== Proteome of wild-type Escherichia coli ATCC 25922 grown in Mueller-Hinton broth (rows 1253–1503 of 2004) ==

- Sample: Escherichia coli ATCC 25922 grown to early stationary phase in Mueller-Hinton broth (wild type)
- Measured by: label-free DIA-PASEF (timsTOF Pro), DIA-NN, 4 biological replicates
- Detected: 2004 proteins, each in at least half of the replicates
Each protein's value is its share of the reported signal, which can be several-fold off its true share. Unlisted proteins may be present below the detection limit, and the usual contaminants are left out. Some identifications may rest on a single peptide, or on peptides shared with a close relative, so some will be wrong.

Gene,Name,Share (ppm),Detected in
ybaL,Putative cation/proton antiporter YbaL,65,4/4
psuG,Pseudouridine-5'-phosphate glycosidase,65,4/4
fecB,Fe(3+) dicitrate-binding periplasmic protein FecB,64,4/4
tyrR,HTH-type transcriptional regulatory protein TyrR,64,4/4
recC,RecBCD enzyme subunit RecC,64,4/4
glpR,Glycerol-3-phosphate regulon repressor,64,4/4
pqqL,Probable zinc protease PqqL,64,4/4
potA,Spermidine/putrescine import ATP-binding protein PotA,64,4/4
helD,DNA helicase IV,64,4/4
lapB,Lipopolysaccharide assembly protein B,64,4/4
hisF,Imidazole glycerol phosphate synthase subunit HisF,64,4/4
fadB,Fatty acid oxidation complex subunit alpha,64,4/4
lpxC,UDP-3-O-acyl-N-acetylglucosamine deacetylase,63,4/4
argD,Acetylornithine/succinyldiaminopimelate aminotransferase,63,4/4
cdd,Cytidine deaminase,63,4/4
wzzE,ECA polysaccharide chain length modulation protein,63,4/4
ygeA,Broad specificity amino-acid racemase YgeA,63,4/4
yjfP,Esterase YjfP,63,4/4
dhaK,"PEP-dependent dihydroxyacetone kinase, dihydroxyacetone-binding subunit DhaK",63,4/4
tcyL,L-cystine transport system permease protein TcyL,63,3/4
yaeQ,Uncharacterized protein YaeQ,63,4/4
yrdA,Protein YrdA,63,4/4
rof,Protein rof,62,4/4
yiiQ,Uncharacterized protein YiiQ,62,4/4
nagZ,Beta-hexosaminidase,62,4/4
amiC,N-acetylmuramoyl-L-alanine amidase AmiC,62,4/4
hscB,Co-chaperone protein HscB,62,4/4
gloB,Hydroxyacylglutathione hydrolase GloB,62,4/4
patZ,Peptidyl-lysine N-acetyltransferase PatZ,62,4/4
ydhR,Putative monooxygenase YdhR,62,4/4
syd,Protein Syd,62,4/4
dbpA,ATP-dependent RNA helicase DbpA,62,4/4
psd,Phosphatidylserine decarboxylase proenzyme,62,4/4
rnpA,Ribonuclease P protein component,62,4/4
yafC,Uncharacterized HTH-type transcriptional regulator YafC,61,4/4
yibL,Uncharacterized protein YibL,61,4/4
hfq,RNA-binding protein Hfq,61,4/4
ccmE,Cytochrome c-type biogenesis protein CcmE,61,4/4
hemG,Protoporphyrinogen IX dehydrogenase [quinone],61,4/4
mobA,Molybdenum cofactor guanylyltransferase,61,3/4
hrpA,ATP-dependent RNA helicase HrpA,61,4/4
yecM,Protein YecM,61,4/4
yoaE,UPF0053 inner membrane protein YoaE,61,4/4
mscS,Small-conductance mechanosensitive channel,61,4/4
yhdE,dTTP/UTP pyrophosphatase,61,4/4
sbp,Sulfate-binding protein,61,4/4
gadA,Glutamate decarboxylase alpha,61,3/4
preA,NAD-dependent dihydropyrimidine dehydrogenase subunit PreA,60,4/4
yccU,Uncharacterized protein YccU,60,4/4
menC,o-succinylbenzoate synthase,60,4/4
rlmE,Ribosomal RNA large subunit methyltransferase E,60,4/4
aroE,Shikimate dehydrogenase (NADP(+)),60,4/4
talA,Transaldolase A,60,4/4
tsaC,Threonylcarbamoyl-AMP synthase,60,4/4
yeiG,S-formylglutathione hydrolase YeiG,59,4/4
pxpA,5-oxoprolinase subunit A,59,4/4
ptsP,Phosphoenolpyruvate-dependent phosphotransferase system,59,4/4
pqiB,Intermembrane transport protein PqiB,59,4/4
rhlE,ATP-dependent RNA helicase RhlE,59,4/4
mntR,Transcriptional regulator MntR,59,4/4
hflD,High frequency lysogenization protein HflD,59,4/4
rlmC,23S rRNA (uracil(747)-C(5))-methyltransferase RlmC,59,4/4
yceI,Protein YceI,59,4/4
wecB,UDP-N-acetylglucosamine 2-epimerase,59,4/4
modF,ABC transporter ATP-binding protein ModF,59,4/4
nanQ,N-acetylneuraminate anomerase NanQ,59,4/4
ansA,L-asparaginase 1,59,4/4
hslJ,Heat shock protein HslJ,59,4/4
uidR,HTH-type transcriptional regulator UidR,58,4/4
cbpA,Curved DNA-binding protein,58,4/4
araC,Arabinose operon regulatory protein,58,4/4
xylA,Xylose isomerase,58,4/4
pcm,Protein-L-isoaspartate O-methyltransferase,58,4/4
yheS,Probable ATP-binding protein YheS,58,4/4
pspB,Phage shock protein B,58,4/4
cobB,NAD-dependent protein deacylase,58,4/4
adhP,"Alcohol dehydrogenase, propanol-preferring",58,4/4
iclR,Transcriptional repressor IclR,58,4/4
dusC,tRNA-dihydrouridine(16) synthase,58,4/4
glpB,Anaerobic glycerol-3-phosphate dehydrogenase subunit B,57,4/4
recD,RecBCD enzyme subunit RecD,57,4/4
loiP,Metalloprotease LoiP,57,4/4
dlgD,"2,3-diketo-L-gulonate reductase",56,4/4
fkpB,FKBP-type 16 kDa peptidyl-prolyl cis-trans isomerase,56,4/4
aroL,Shikimate kinase 2,56,4/4
exoX,Exodeoxyribonuclease 10,56,3/4
pstS,Phosphate-binding protein PstS,56,4/4
ygbI,Uncharacterized HTH-type transcriptional regulator YgbI,56,4/4
norV,Anaerobic nitric oxide reductase flavorubredoxin,56,3/4
pstB,Phosphate import ATP-binding protein PstB,56,4/4
mak,Fructokinase,55,4/4
ilvA,L-threonine dehydratase biosynthetic IlvA,55,4/4
avtA,Valine--pyruvate aminotransferase,55,4/4
ygfX,Inner membrane protein YgfX,55,4/4
rsmB,Ribosomal RNA small subunit methyltransferase B,55,4/4
yhhX,Uncharacterized oxidoreductase YhhX,55,4/4
tamA,Translocation and assembly module subunit TamA,55,4/4
yfbR,5'-deoxynucleotidase YfbR,54,4/4
trmL,tRNA (cytidine(34)-2'-O)-methyltransferase,54,4/4
yeiE,Uncharacterized HTH-type transcriptional regulator YeiE,54,4/4
nadR,Trifunctional NAD biosynthesis/regulator protein NadR,54,4/4
cpxA,Sensor histidine kinase CpxA,54,4/4
ruvB,Holliday junction branch migration complex subunit RuvB,54,4/4
speD,S-adenosylmethionine decarboxylase proenzyme,54,4/4
glcF,Glycolate oxidase iron-sulfur subunit,54,4/4
yjjI,Uncharacterized protein YjjI,54,4/4
alr,"Alanine racemase, biosynthetic",54,4/4
yiaF,Uncharacterized protein YiaF,54,4/4
recR,Recombination protein RecR,54,4/4
btsR,Transcriptional regulatory protein BtsR,54,4/4
arcB,Aerobic respiration control sensor protein ArcB,53,4/4
hybB,Probable Ni/Fe-hydrogenase 2 b-type cytochrome subunit,53,4/4
pliG,Inhibitor of g-type lysozyme,53,4/4
zapE,Cell division protein ZapE,53,4/4
cspE,Cold shock-like protein CspE,53,4/4
hisH,Imidazole glycerol phosphate synthase subunit HisH,53,4/4
trxC,Thioredoxin 2,53,4/4
mlaF,Intermembrane phospholipid transport system ATP-binding protein MlaF,53,4/4
zipA,Cell division protein ZipA,53,4/4
yigB,5-amino-6-(5-phospho-D-ribitylamino)uracil phosphatase YigB,52,4/4
yhhA,Uncharacterized protein YhhA,52,4/4
uvrC,UvrABC system protein C,52,4/4
gudX,Glucarate dehydratase-related protein,52,4/4
fadA,3-ketoacyl-CoA thiolase FadA,52,4/4
fepB,Ferric enterobactin-binding periplasmic protein FepB,52,4/4
gsiB,Glutathione-binding protein GsiB,52,4/4
mltB,Membrane-bound lytic murein transglycosylase B,52,4/4
yfcH,Epimerase family protein YfcH,52,4/4
pspC,Phage shock protein C,52,3/4
ybcH,Uncharacterized protein YbcH,51,3/4
speF,Inducible ornithine decarboxylase,51,4/4
artP,Arginine transport ATP-binding protein ArtP,51,4/4
yobA,Protein YobA,51,4/4
kup,Low affinity potassium transport system protein Kup,51,4/4
folC,Dihydrofolate synthase/folylpolyglutamate synthase,50,4/4
mltA,Membrane-bound lytic murein transglycosylase A,50,4/4
tatB,Sec-independent protein translocase protein TatB,50,4/4
yieP,Uncharacterized HTH-type transcriptional regulator YieP,50,4/4
bcsE,Cyclic di-GMP binding protein BcsE,50,4/4
parE,DNA topoisomerase 4 subunit B,50,4/4
baeR,Transcriptional regulatory protein BaeR,50,4/4
ubiF,3-demethoxyubiquinol 3-hydroxylase,50,4/4
surE,5'/3'-nucleotidase SurE,50,4/4
queC,7-cyano-7-deazaguanine synthase,49,4/4
cnu,OriC-binding nucleoid-associated protein,49,4/4
uacR,Putative uric acid sigma-54-dependent transcriptional regulator UacR,49,4/4
acpS,Holo-[acyl-carrier-protein] synthase,49,4/4
rlmJ,Ribosomal RNA large subunit methyltransferase J,49,4/4
gloC,Hydroxyacylglutathione hydrolase GloC,49,4/4
fiu,Catecholate siderophore receptor Fiu,49,4/4
greB,Transcription elongation factor GreB,49,4/4
letB,Lipophilic envelope-spanning tunnel protein B,49,4/4
glnD,Bifunctional uridylyltransferase/uridylyl-removing enzyme,49,4/4
pdhR,Pyruvate dehydrogenase complex repressor,49,4/4
rstA,Transcriptional regulatory protein RstA,49,4/4
rlmF,Ribosomal RNA large subunit methyltransferase F,49,4/4
sfsA,Sugar fermentation stimulation protein A,49,4/4
rng,Ribonuclease G,49,4/4
pdxA,4-hydroxythreonine-4-phosphate dehydrogenase,49,4/4
fhuC,Iron(3+)-hydroxamate import ATP-binding protein FhuC,49,4/4
dhaM,"PEP-dependent dihydroxyacetone kinase, phosphoryl donor subunit DhaM",48,4/4
yceM,Putative oxidoreductase YceM,48,4/4
nrdG,Anaerobic ribonucleoside-triphosphate reductase-activating protein,48,4/4
hypF,Carbamoyltransferase HypF,48,4/4
rlmH,Ribosomal RNA large subunit methyltransferase H,48,4/4
panE,2-dehydropantoate 2-reductase,48,4/4
yidE,Putative transport protein YidE,48,4/4
yehS,Uncharacterized protein YehS,48,4/4
yggX,Probable Fe(2+)-trafficking protein,48,4/4
serB,Phosphoserine phosphatase,48,4/4
pdeK,Probable cyclic di-GMP phosphodiesterase PdeK,48,3/4
rarA,Replication-associated recombination protein A,48,4/4
qmcA,Protein QmcA,47,4/4
cyaY,Iron-sulfur cluster assembly protein CyaY,47,4/4
ybiT,Probable ATP-binding protein YbiT,47,4/4
hypA,Hydrogenase maturation factor HypA,47,4/4
lolA,Outer-membrane lipoprotein carrier protein,46,4/4
ynjB,Protein YnjB,46,4/4
xisE,Prophage excisionase-like protein,46,4/4
rimL,Ribosomal-protein-serine acetyltransferase,46,4/4
lacI,Lactose operon repressor,46,4/4
rluB,Ribosomal large subunit pseudouridine synthase B,46,4/4
ybjS,Uncharacterized protein YbjS,46,4/4
ispF,"2-C-methyl-D-erythritol 2,4-cyclodiphosphate synthase",46,4/4
cysZ,Sulfate transporter CysZ,46,4/4
envZ,Sensor histidine kinase EnvZ,46,4/4
mlc,DNA-binding transcriptional repressor Mlc,46,4/4
hypD,Hydrogenase maturation factor HypD,46,4/4
yjcE,Uncharacterized Na(+)/H(+) exchanger YjcE,46,4/4
lolC,Lipoprotein-releasing system transmembrane protein LolC,45,4/4
fadR,Fatty acid metabolism regulator protein,45,4/4
galR,HTH-type transcriptional regulator GalR,45,4/4
gppA,"Guanosine-5'-triphosphate,3'-diphosphate pyrophosphatase",45,4/4
tesA,Thioesterase 1/protease 1/lysophospholipase L1,45,4/4
ldcA,Murein tetrapeptide carboxypeptidase,45,4/4
uspD,Universal stress protein D,45,4/4
yciT,Uncharacterized HTH-type transcriptional regulator YciT,45,4/4
ydhV,Uncharacterized oxidoreductase YdhV,45,4/4
yqaB,Fructose-1-phosphate phosphatase YqaB,45,4/4
kdgK,2-dehydro-3-deoxygluconokinase,45,4/4
yafD,UPF0294 protein YafD,45,4/4
dcuC,Anaerobic C4-dicarboxylate transporter DcuC,45,4/4
yrfF,Putative membrane protein IgaA homolog,44,4/4
hxpA,Hexitol phosphatase A,44,4/4
gcd,Quinoprotein glucose dehydrogenase,44,4/4
purK,N5-carboxyaminoimidazole ribonucleotide synthase,44,4/4
satP,Succinate-acetate/proton symporter SatP,44,4/4
fliA,RNA polymerase sigma factor FliA,44,4/4
ddlB,D-alanine--D-alanine ligase B,44,4/4
tyrA,T-protein,44,4/4
ftsX,Cell division protein FtsX,44,4/4
xseB,Exodeoxyribonuclease 7 small subunit,44,4/4
rpiR,HTH-type transcriptional regulator RpiR,44,4/4
ydiF,Acetate CoA-transferase YdiF,43,4/4
yobB,Uncharacterized protein YobB,43,4/4
recB,RecBCD enzyme subunit RecB,43,4/4
dinD,DNA damage-inducible protein D,43,4/4
ydcF,Protein YdcF,43,4/4
hisI,Histidine biosynthesis bifunctional protein HisIE,43,4/4
cspA,Cold shock protein CspA,43,4/4
yaiW,Uncharacterized protein YaiW,43,4/4
tolR,Tol-Pal system protein TolR,43,4/4
rsmF,Ribosomal RNA small subunit methyltransferase F,43,4/4
nnr,Bifunctional NAD(P)H-hydrate repair enzyme Nnr,43,4/4
dsdX,D-serine transporter DsdX,43,4/4
proXp-y,Multifunctional Ser/Thr-tRNA deacylase ProXp-y,43,4/4
ygeR,Uncharacterized lipoprotein YgeR,43,4/4
hdfR,HTH-type transcriptional regulator HdfR,43,4/4
sbcC,Nuclease SbcCD subunit C,43,4/4
rsxG,Ion-translocating oxidoreductase complex subunit G,43,4/4
mutM,Formamidopyrimidine-DNA glycosylase,43,4/4
garD,Galactarate dehydratase (L-threo-forming),43,4/4
cysA,Sulfate/thiosulfate import ATP-binding protein CysA,42,4/4
fadI,3-ketoacyl-CoA thiolase FadI,42,4/4
ypfH,Esterase YpfH,42,3/4
btuE,Thioredoxin/glutathione peroxidase BtuE,42,4/4
yniB,Uncharacterized protein YniB,42,4/4
ybhK,Putative gluconeogenesis factor,42,4/4
yieH,6-phosphogluconate phosphatase,42,4/4
proP,Proline/betaine transporter,42,4/4
znuC,Zinc import ATP-binding protein ZnuC,42,4/4
cnoX,Chaperedoxin,42,4/4
lolE,Lipoprotein-releasing system transmembrane protein LolE,42,4/4
rffH,Glucose-1-phosphate thymidylyltransferase 2,42,3/4
bsmA,Lipoprotein BsmA,42,4/4
yghU,Disulfide-bond oxidoreductase YghU,41,4/4
ibpB,Small heat shock protein IbpB,41,4/4
yeiR,Zinc chaperone YeiR,41,4/4
ybgI,GTP cyclohydrolase 1 type 2 homolog,41,4/4
kduD,2-dehydro-3-deoxy-D-gluconate 5-dehydrogenase,41,3/4
xylR,Xylose operon regulatory protein,41,4/4